MS2, 5-methyltetrahydropteroyltriglutamate--homocysteine methyltransferase 2 in Arabidopsis thaliana

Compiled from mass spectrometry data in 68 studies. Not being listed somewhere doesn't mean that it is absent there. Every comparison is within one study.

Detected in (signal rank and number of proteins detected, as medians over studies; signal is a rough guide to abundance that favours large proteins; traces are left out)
- seedling (Arabidopsis thaliana with Actinacidiphila bryophytorum)  rank 41 of 2400 (1 study)
- seedling (Arabidopsis thaliana with Actinacidiphila cocklensis)  rank 42 of 2400 (1 study)
- root  rank 180 of 4800 (7 studies, 8 to 520)
- whole plant  rank 260 of 4600 (5 studies, 84 to 1400)
- shoot  rank 290 of 4400 (5 studies, 45 to 440)
- rosette  rank 230 of 2500 (5 studies, 120 to 680)
- seedling  rank 320 of 3800 (19 studies, middle half 240 to 560)
- leaf  rank 450 of 2300 (16 studies, middle half 270 to 670)
- leaf epidermis  rank 630 of 3700 (1 study)
- seed  rank 1500 of 7800 (1 study)
- leaf epidermis (Arabidopsis thaliana with Fusarium graminearum)  rank 1100 of 3600 (1 study)
- cultured cells  rank 1300 of 3500 (3 studies, 700 to 2100)
- cell suspension culture  rank 1500 of 4800 (1 study)
- mature pollen  rank 1700 of 3700 (1 study)

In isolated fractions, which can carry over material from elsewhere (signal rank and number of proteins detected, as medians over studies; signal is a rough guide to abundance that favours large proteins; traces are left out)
- hypocotyl, cytosol  rank 45 of 2900 (1 study)
- pollen, mitochondria  rank 200 of 880 (1 study)
- leaf apoplast, apoplastic fluid (Arabidopsis thaliana with Albugo laibachii)  rank 300 of 2000 (1 study)
- leaf, ammonium sulfate fraction  rank 260 of 1300 (1 study)
- leaf apoplast, apoplastic fluid  rank 310 of 1800 (1 study)
- leaf, membranes  rank 380 of 2000 (2 studies, 280 to 480)
- leaf, apoplastic fluid  rank 320 of 1300 (1 study)
- leaf apoplast, apoplastic fluid (Arabidopsis thaliana with Albugo candida)  rank 410 of 2000 (1 study)
- cell suspension culture, soluble fraction  rank 1100 of 6000 (1 study)

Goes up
- 8 h high light vs normal light, in deg1 mutant [leaves of 5-week-old Arabidopsis thaliana Col-0 plants]: 1.8-fold (n=4)
- G. diazotrophicus PAL5 volatiles (21 days) vs no volatiles [roots of Arabidopsis thaliana seedlings]: 3.5-fold (n=3)
- 48 h vs 26 h after imbibition [seeds of Arabidopsis thaliana Col-0]: 4.5-fold (n=3)
- proUBQ10::sfGFP-MfnG (OMY-producing) vs wild type [shoots of 14-day-old Arabidopsis thaliana seedlings grown on MS Gelzan plates]: 1.7-fold (n=3)
- nitrogen starvation vs control with nitrogen [Arabidopsis thaliana Col-0 plants]: 1.8-fold (n=4)

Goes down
- 10 mM KNO3 vs 1 mM KNO3, in Col-0 wild type [roots of 11-day-old Arabidopsis thaliana seedlings]: 1.5-fold (n=4)
- 10 mM KNO3 vs 1 mM KNO3, in anac mutant [roots of 11-day-old Arabidopsis thaliana seedlings]: 1.6-fold (n=3)
- Cvi-0 vs Col-0, imbibed seeds, monosomal fraction [seeds of Arabidopsis thaliana accession Cvi-0 vs seeds of Arabidopsis thaliana accession Col-0]: 2.4-fold (n=3)
- Cvi-0 vs Col-0, imbibed seeds, polysomal fraction [seeds of Arabidopsis thaliana accession Cvi-0 vs seeds of Arabidopsis thaliana accession Col-0]: 1.9-fold (n=3)
- lincomycin vs untreated, in Col-0 [6-day-old Arabidopsis thaliana Col-0 seedlings]: 1.8-fold (n=3)
- var1-1 mutant vs wild type, under cold stress at 12 °C [whole Arabidopsis thaliana plants]: 1.6-fold (n=3)

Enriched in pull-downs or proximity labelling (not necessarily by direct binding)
- SWP73A-YFP pull-down vs YFP-only control [anti-GFP pull-downs from three-week-old Arabidopsis thaliana plants]: 2.2-fold (n=6)
- SWP73B-YFP pull-down vs YFP-only control [anti-GFP pull-downs from three-week-old Arabidopsis thaliana plants]: 4.1-fold (n=6)
- SWI3D-YFP pull-down vs YFP-only control [anti-GFP pull-downs from three-week-old Arabidopsis thaliana plants]: 3.6-fold (n=3)

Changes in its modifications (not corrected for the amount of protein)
- K406 ubiquitination (K-ε-GG) (Q9SRV5): dexamethasone (10 µM, 6 h, VND7 induction) vs mock, in VND7-VP16-GR line [10-day-old Arabidopsis thaliana seedlings]: 2.2-fold lower (n=4)